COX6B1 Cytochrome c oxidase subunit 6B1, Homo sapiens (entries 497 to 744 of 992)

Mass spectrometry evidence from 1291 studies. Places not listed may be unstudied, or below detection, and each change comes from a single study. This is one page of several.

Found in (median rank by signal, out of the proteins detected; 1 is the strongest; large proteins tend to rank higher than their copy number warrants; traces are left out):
K562 cells	rank 1800 of 5900 (21 studies, middle half 520 to 2700)
U937 cells	rank 1700 of 5400 (6 studies, 910 to 2000)
RMG-1 cells	rank 1200 of 2500 (1 study)
OE33 cells	rank 1600 of 4600 (2 studies, 1000 to 2100)
Caco-2 cells (Homo sapiens with Severe acute respiratory syndrome coronavirus 2)	rank 1600 of 5100 (4 studies, 880 to 2900)
induced regulatory T cells	rank 1400 of 3500 (1 study)
A549-ACE2 cells	rank 1700 of 5700 (3 studies, 840 to 4200)
astrocytes (Homo sapiens with Severe acute respiratory syndrome coronavirus 2)	rank 1700 of 5600 (1 study)
lymphoblastoid cells	rank 1400 of 3600 (2 studies, 990 to 1800)
BxPC-3 cells	rank 1100 of 2400 (1 study)
H1792 cells	rank 1300 of 2900 (1 study)
internal thoracic artery endothelial cells	rank 1300 of 3000 (1 study)
skin fibroblasts	rank 1600 of 4500 (6 studies, 350 to 3100)
MIA PaCa-2 cells	rank 1700 of 5200 (12 studies, middle half 1100 to 2100)
MDA-MB-468 cells	rank 1700 of 5400 (4 studies, 710 to 2200)
SK-MEL-147 cells	rank 2100 of 8000 (1 study)
Caco-2 cells	rank 1700 of 4900 (6 studies, 560 to 4500)
skin-derived mast cells	rank 1500 of 4100 (1 study)
OCI cells	rank 1300 of 2900 (1 study)
CD8+ T cells	rank 1100 of 2000 (2 studies, 690 to 1400)
MDA-MB-436 cells	rank 960 of 1600 (1 study)
HPB-ALL cells	rank 1400 of 3200 (1 study)
differentiated neurons	rank 1300 of 3200 (1 study)
urine	rank 1200 of 2500 (2 studies, 1100 to 1300)
SUM159PT cells	rank 1800 of 6000 (4 studies, 620 to 3000)
SF188 cells	rank 1300 of 2800 (1 study)
cytotrophoblast progenitor cells	rank 1300 of 2900 (1 study)
microglia	rank 2000 of 7200 (1 study)
intestinal epithelial cell monolayers	rank 1800 of 5500 (1 study)
A549-ACE2 cells (Homo sapiens with Severe acute respiratory syndrome coronavirus 2)	rank 1800 of 5700 (3 studies, 640 to 4400)
HT-29 cells	rank 2000 of 7100 (6 studies, 1200 to 2500)
1321N1 cells	rank 2500 of 11000 (1 study)
SET-2 cells	rank 1900 of 5900 (1 study)
enteroids	rank 1900 of 6300 (1 study)
bronchoalveolar lavage fluid	rank 1400 of 3300 (2 studies, 1200 to 1500)
C-33 A cells	rank 890 of 1400 (1 study)
blood platelets	rank 1400 of 3200 (3 studies, 890 to 2500)
bone marrow reticulocytes	rank 1000 of 1700 (1 study)
intrahepatic cholangiocarcinoma cell lines	rank 1300 of 2700 (1 study)
macrophages	rank 1500 of 3900 (1 study)
BT-474 cells	rank 2200 of 8000 (2 studies, 720 to 3600)
pancreatic cancer cell lines	rank 1400 of 3500 (1 study)
teratoma	rank 1400 of 3400 (1 study)
lymph node perfusate	rank 940 of 1500 (1 study)
medulla oblongata	rank 1300 of 2900 (1 study)
iPSC-derived myoblasts	rank 1900 of 5700 (1 study)
786-O cells	rank 1100 of 2200 (1 study)
skin mast cells	rank 1300 of 2900 (1 study)
Hs 578T cells	rank 1900 of 5800 (1 study)
CFPAC-1 cells	rank 1200 of 2200 (2 studies, 970 to 1300)
PSN1 cells	rank 2300 of 8900 (1 study)
NCI-H1975 cells	rank 2200 of 7900 (1 study)
HFF-1 cells	rank 1900 of 6000 (2 studies, 1800 to 2100)
meibomian gland carcinoma cells	rank 1500 of 3800 (1 study)
U2OS cells	rank 1900 of 5700 (14 studies, middle half 1400 to 3200)
monocytes	rank 1500 of 3400 (2 studies, 580 to 2400)
RKO cells	rank 2100 of 7000 (5 studies, 1200 to 2600)
HD-MB03 cells	rank 1700 of 4300 (2 studies, 920 to 2400)
SeAx cells	rank 1500 of 3500 (1 study)
iPSC-derived neurons	rank 2100 of 6800 (6 studies, 660 to 3900)
HPAC cells	rank 1200 of 2400 (3 studies, 880 to 1600)
KYSE-270 cells	rank 2300 of 8300 (1 study)
UM-UC-3 cells	rank 1800 of 5200 (1 study)
granulosa cells	rank 1500 of 3400 (3 studies, 870 to 1500)
sputum	rank 1100 of 1800 (1 study)
pancreatic duct-like organoids	rank 1800 of 5200 (2 studies, 1500 to 2200)
NCH82 cells	rank 1300 of 2600 (1 study)
SK-MEL-28 cells	rank 2200 of 7000 (2 studies, 1700 to 2600)
SaOS-2 cells	rank 1900 of 5400 (2 studies, 450 to 3300)
activated CD4+ T cells	rank 1500 of 3400 (1 study)
MOLT-4 cells	rank 1900 of 5600 (2 studies, 1500 to 2400)
OMM2.3 cells	rank 1500 of 3300 (1 study)
fibroblasts	rank 2000 of 5700 (6 studies, 1100 to 4000)
pericytes (Homo sapiens with Human immunodeficiency virus 1 with Severe acute respiratory syndrome coronavirus 2)	rank 2100 of 6500 (1 study)
HMy2.C1R cells	rank 2300 of 7700 (1 study)
epithelial cells	rank 1400 of 2900 (1 study)
iPSC-derived retinal pigment epithelium	rank 2300 of 7600 (1 study)
MCF7-TR cells	rank 1500 of 3100 (1 study)
DU145 cells	rank 2100 of 6200 (2 studies, 1900 to 2200)
BT-549 cells	rank 2200 of 7000 (3 studies, 880 to 2700)
JHOC-5 cells	rank 2200 of 6900 (2 studies, 1800 to 2600)
blood neutrophils	rank 1700 of 3900 (8 studies, middle half 1000 to 2300)
fibroblasts (Homo sapiens with human cytomegalovirus)	rank 2200 of 6600 (1 study)
cerebral organoids	rank 2000 of 5700 (8 studies, middle half 1000 to 3200)
DLD-1 cells	rank 1700 of 4200 (6 studies, 640 to 4000)
ARPE-19 cells	rank 2200 of 6600 (2 studies, 1800 to 2500)
SGBS preadipocytes	rank 1400 of 2600 (1 study)
OVCAR-8 cells	rank 2100 of 6300 (2 studies)
Huh7 cells (Homo sapiens with MERS coronavirus)	rank 2200 of 6900 (1 study)
MCF7 and T47D cells	rank 2300 of 7400 (1 study)
BT-20 cells	rank 2400 of 8100 (1 study)
visceral adipose tissue	rank 1300 of 2300 (3 studies, 470 to 1400)
meninges	rank 1400 of 2800 (2 studies, 1300 to 1600)
VCaP cells	rank 2200 of 6300 (2 studies, 850 to 3500)
RCC4 cells	rank 2200 of 6300 (1 study)
BT40 cells	rank 1900 of 4600 (1 study)
LGG275 astrocytoma cells	rank 2000 of 5300 (1 study)
AML blasts	rank 2100 of 5800 (2 studies, 580 to 3600)
D283 Med cells	rank 2700 of 9600 (1 study)
Flp-In T-REx 293 cells	rank 2500 of 8300 (1 study)
SW1710 cells	rank 1400 of 2500 (1 study)
LS1034 cells	rank 2500 of 7900 (1 study)
LX-2 cells	rank 2400 of 7300 (2 studies, 2000 to 2800)
HBEC3-KT cells	rank 1900 of 4600 (1 study)
sensorimotor cortex	rank 1600 of 3200 (1 study)
SW620 cells	rank 2300 of 6500 (5 studies, 750 to 4300)
neuroepithelial stem cells	rank 1600 of 3200 (1 study)
TT cells	rank 2600 of 8100 (1 study)
GP2d cells	rank 2300 of 6200 (1 study)
prostate tumor orthograft (Homo sapiens with Mus musculus)	rank 1600 of 3000 (1 study)
dermal microvascular endothelial cells	rank 2400 of 6700 (2 studies, 1500 to 3200)
T cells	rank 1700 of 3300 (4 studies, 360 to 2000)
SK-N-BE(2) cells (Homo sapiens with Human alphaherpesvirus 3)	rank 2200 of 5600 (1 study)
NCI-H929 cells	rank 2700 of 8500 (1 study)
SCC-25 cells	rank 1700 of 3300 (1 study)
Hep3B2.1-7 cells	rank 2400 of 6600 (1 study)
UMRC-2 cells	rank 1400 of 2400 (1 study)
endothelial cells	rank 1500 of 2700 (2 studies, 480 to 2600)
RC-K8 cells	rank 2600 of 7800 (1 study)
choroid plexus organoids	rank 2400 of 6300 (1 study)
amnion	rank 1400 of 2100 (1 study)
HUVEC	rank 2600 of 7500 (4 studies, 970 to 3600)
Kasumi-1 cells	rank 2000 of 4500 (3 studies, 1400 to 2200)
pancreatic stroma	rank 1300 of 2000 (1 study)
C-28/I2 cells	rank 1900 of 3800 (1 study)
myoblasts	rank 1600 of 2700 (2 studies, 1200 to 2000)
fibroblasts (Homo sapiens with Human betaherpesvirus 5)	rank 2500 of 6900 (1 study)
451Lu cells	rank 1900 of 4000 (1 study)
meningioma	rank 1400 of 2100 (1 study)
A549 cells (Homo sapiens with Simian adenovirus Y25 with Severe acute respiratory syndrome coronavirus 2)	rank 2500 of 6400 (1 study)
dentate gyrus	rank 2200 of 4900 (1 study)
SNU-C5 cells (Homo sapiens with Escherichia coli)	rank 3000 of 9100 (1 study)
SNU-C5 cells	rank 2800 of 8000 (1 study)
skin tumor	rank 2600 of 6500 (1 study)
GAMG cells	rank 2700 of 7000 (2 studies, 2600 to 2700)
Huh7 cells (Homo sapiens with SARS coronavirus)	rank 2600 of 6500 (1 study)
Calu-3 cells (Homo sapiens with Severe acute respiratory syndrome coronavirus 2)	rank 2800 of 7400 (4 studies, 630 to 4800)
NALM-6 cells	rank 2900 of 8100 (1 study)
OVSAHO cells	rank 2300 of 5000 (1 study)
92-1 cells	rank 1700 of 2900 (1 study)
H4 neuroglioma cells	rank 1900 of 3500 (1 study)
LN-18 cells	rank 1500 of 2300 (1 study)
MKL-1 cells (Homo sapiens with Merkel cell polyomavirus)	rank 2000 of 3900 (1 study)
thoracic aorta	rank 2700 of 6800 (1 study)
tumor interstitial fluid	rank 1500 of 2200 (1 study)
SKOV3-IP1 cells	rank 2600 of 6300 (1 study)
fibroblastic foci	rank 1700 of 2700 (1 study)
HPDE cells	rank 1700 of 2500 (1 study)
pericytes	rank 2700 of 6500 (1 study)
ovarian clear cell carcinoma cells	rank 2600 of 6100 (1 study)
HSC-6 cells	rank 1900 of 3200 (1 study)
cartilage chondrocytes	rank 1800 of 3100 (1 study)
T24 cells	rank 2500 of 5700 (3 studies, 550 to 3100)
cortical organoids	rank 2500 of 5500 (2 studies, 1200 to 3700)
HFF-1 cells (Homo sapiens with Monkeypox virus)	rank 1800 of 3000 (1 study)
THP-1 cells (Homo sapiens with Mycobacterium marinum)	rank 1900 of 3100 (1 study)
OCI-Ly1 cells	rank 3000 of 7900 (1 study)
lentoid bodies	rank 3100 of 8700 (1 study)
bronchial epithelial cells	rank 2300 of 4600 (2 studies, 970 to 3600)
SQ20B cells	rank 1900 of 3200 (1 study)
WPMY-1 cells	rank 1900 of 3100 (1 study)
NB1 cells	rank 3100 of 8300 (2 studies, 2800 to 3400)
iPSC-derived podocytes	rank 2000 of 3400 (1 study)
KGN cells	rank 2300 of 4600 (2 studies, 2000 to 2600)
pleura	rank 2600 of 5500 (1 study)
middle temporal gyrus	rank 2000 of 3200 (1 study)
JJN-3 cells	rank 3200 of 8400 (1 study)
kidney tubular epithelial cells	rank 3300 of 9200 (1 study)
luminal progenitor cells	rank 2700 of 5800 (1 study)
A673 cells	rank 2800 of 6300 (1 study)
cervical squamous cell carcinoma cells	rank 2800 of 6300 (1 study)
stratum corneum	rank 2100 of 3500 (1 study)
iPSC-derived astrocytes	rank 2900 of 6800 (3 studies, 880 to 3100)
KM12C cells	rank 2900 of 6800 (1 study)
embryoid bodies	rank 3000 of 7200 (1 study)
myoblasts (Homo sapiens with Zika virus)	rank 2000 of 3300 (1 study)
SiHa cells (Homo sapiens with Human papillomavirus type 16)	rank 2200 of 3900 (1 study)
HFFF-TERT fibroblasts	rank 3000 of 6900 (2 studies)
temporal cortex	rank 2600 of 5300 (1 study)
HFFF-TERT fibroblasts (Homo sapiens with Vaccinia virus)	rank 3000 of 6900 (2 studies)
UPMD2 cells	rank 2000 of 3200 (1 study)
hepatocyte spheroids	rank 2200 of 3700 (1 study)
Calu-3 cells	rank 3200 of 7400 (2 studies, 1800 to 4600)
nasal mucosa	rank 2300 of 4000 (1 study)
A1847 cells	rank 2500 of 4400 (1 study)
SCC61 cells	rank 2200 of 3300 (1 study)
HaCaT cells (Homo sapiens with Human alphaherpesvirus 1)	rank 2900 of 5800 (1 study)
liver sinusoidal endothelial cells	rank 3200 of 6800 (1 study)
cultured cancer cells	rank 3500 of 8300 (1 study)
GSC456 glioblastoma stem cells	rank 3300 of 7000 (1 study)
pluripotent stem cell-derived neurons	rank 2500 of 4100 (1 study)
iPSC-derived neuronal cells	rank 3500 of 7600 (1 study)
neuroblastoma cells	rank 2500 of 3800 (1 study)
neural stem cells	rank 3800 of 8400 (2 studies, 1000 to 6500)
MRC-5 cells	rank 3200 of 5900 (1 study)
testis	rank 3200 of 5700 (1 study)
KURAMOCHI cells	rank 3000 of 5100 (1 study)
MRC-5 cells (Homo sapiens with Simian adenovirus Y25 with Severe acute respiratory syndrome coronavirus 2)	rank 3300 of 5900 (1 study)
LM2 cells	rank 3600 of 7100 (1 study)
1BR3-hTERT cells	rank 3700 of 7400 (1 study)
SCaBER cells	rank 3200 of 5400 (1 study)
HFFF2 cells	rank 3500 of 6700 (1 study)
stem cell-derived cardiomyocyte aggregates	rank 2700 of 4000 (1 study)
stem cell-derived cerebral organoids	rank 3200 of 5600 (1 study)
ChiPS4 cells	rank 2700 of 3900 (1 study)
renal proximal tubular epithelial cells	rank 3800 of 7500 (1 study)
hepatic stellate cells	rank 3500 of 6400 (1 study)
HFFF-TERT fibroblasts (Homo sapiens with Human betaherpesvirus 5)	rank 3700 of 7000 (2 studies, 3200 to 4100)
COR-L24 cells	rank 4100 of 8500 (1 study)
Ewing sarcoma xenograft tumors (Homo sapiens with Mus musculus)	rank 3300 of 5600 (1 study)
renal proximal tubular epithelial cells (Homo sapiens with BK polyomavirus)	rank 3800 of 7500 (1 study)
iPSC-derived midbrain progenitor cells	rank 3700 of 6700 (1 study)
mammary xenograft tumor (Homo sapiens with Mus musculus)	rank 4100 of 8100 (1 study)
tumor	rank 3600 of 6200 (1 study)
SNU-423 cells	rank 3800 of 6600 (1 study)
MEL202 R625G-DEG cells	rank 4100 of 7900 (1 study)
iPSC-derived cardioids	rank 3100 of 4600 (1 study)
fibroblasts (Homo sapiens with Murine respirovirus)	rank 4000 of 7300 (1 study)
KM12SM cells	rank 3900 of 6700 (1 study)
HFFF2 cells (Homo sapiens with Human betaherpesvirus 5)	rank 4000 of 6800 (1 study)
urothelial cells	rank 4200 of 7500 (1 study)
HFF-1 cells (Homo sapiens with Human betaherpesvirus 5)	rank 3400 of 5100 (1 study)
NCI-H1568 cells	rank 4100 of 7200 (1 study)
urothelial cells (Homo sapiens with BK polyomavirus)	rank 4200 of 7500 (1 study)
K029A cells	rank 3900 of 6300 (1 study)
trophectoderm-like cells	rank 4500 of 8600 (1 study)
HFFF-TERT fibroblasts (Homo sapiens with human cytomegalovirus)	rank 3700 of 5800 (1 study)
bronchial epithelial cells (Homo sapiens with Severe acute respiratory syndrome coronavirus 2)	rank 3600 of 5400 (1 study)
bronchial epithelial cells (Homo sapiens with Severe acute respiratory syndrome-related coronavirus)	rank 3700 of 5400 (1 study)
osteoblasts	rank 4300 of 7100 (1 study)
iPSC-derived endothelial cells	rank 4300 of 6700 (1 study)
bone marrow mesenchymal stem cells	rank 4500 of 7100 (1 study)
synovial membrane	rank 4500 of 7000 (1 study)
THP-1 macrophages (Homo sapiens with Vaccinia virus)	rank 4600 of 7200 (1 study)
giant cell tumor of bone cells	rank 4600 of 7000 (1 study)
placenta barrier model	rank 4600 of 7000 (1 study)
osteosarcoma cells	rank 4900 of 7100 (1 study)

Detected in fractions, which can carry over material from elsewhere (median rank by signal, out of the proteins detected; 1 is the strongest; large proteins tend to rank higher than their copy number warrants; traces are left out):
HCT116 cells, mitochondria	rank 35 of 2700 (1 study)
A549 cells, nucleus	rank 55 of 1500 (1 study)
U2OS cells, nucleus	rank 69 of 1600 (1 study)
skeletal muscle, mitochondria-enriched fraction	rank 67 of 1100 (1 study)
neuroblastoma xenograft, plasma membrane	rank 150 of 4300 (1 study)
SK-N-AS cells, plasma membrane	rank 160 of 4400 (1 study)
SK-N-BE(2)-C cells, plasma membrane	rank 200 of 4900 (1 study)
stomach, ultrafiltrate below 10 kDa	rank 130 of 1700 (1 study)
induced pluripotent stem cells, mitochondria-enriched membranes	rank 190 of 3300 (1 study)
retina, RIPA buffer extract	rank 230 of 4600 (1 study)
K562 cells, mitochondria	rank 200 of 3100 (1 study)